## PA1888 – Alpha/beta hydrolase, Pseudomonas aeruginosa

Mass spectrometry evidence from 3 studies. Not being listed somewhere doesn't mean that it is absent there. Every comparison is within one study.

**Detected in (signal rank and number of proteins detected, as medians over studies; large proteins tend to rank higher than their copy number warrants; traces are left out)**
  cultured cells [rank 1900 of 4000 (2 studies, 1700 to 2200)]

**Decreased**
  Pseudomonas aeruginosa cultured in LB medium to early stationary phase; oxaborole-resistant mutant 5 vs wild type: 3x (n=4)
  Pseudomonas aeruginosa cultured in LB medium to early stationary phase; oxaborole-resistant mutant 7 vs wild type: 2.2x (n=4)
  Pseudomonas aeruginosa cultured in LB medium to early stationary phase; oxaborole-resistant mutant 11 vs wild type: quantified only in Wild type (n=4)